EIF6 – Eukaryotic translation initiation factor 6, Gallus gallus

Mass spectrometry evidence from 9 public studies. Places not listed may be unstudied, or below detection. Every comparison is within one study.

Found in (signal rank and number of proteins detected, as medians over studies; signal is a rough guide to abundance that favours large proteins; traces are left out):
  DT40 cells  no. 480 of 5100 (2 studies, 460 to 500)
  chondrogenic micromass culture  no. 570 of 5900 (1 study)
  midbrain  no. 580 of 5800 (1 study)
  brain  no. 1300 of 6300 (1 study)
  embryonic fibroblasts  no. 1100 of 2300 (1 study)
  liver  no. 1800 of 5300 (1 study)
  bursa of Fabricius (Gallus gallus with Reticuloendotheliosis virus)  no. 3100 of 5600 (1 study)

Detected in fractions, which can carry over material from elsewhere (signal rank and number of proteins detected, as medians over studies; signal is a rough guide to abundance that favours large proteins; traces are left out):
  DT40 cells, chromatin  no. 1100 of 4200 (1 study)

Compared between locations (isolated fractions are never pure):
  Gallus gallus embryo cells; migrasomes (collagen) vs cell body: 1.4x lower (n=3)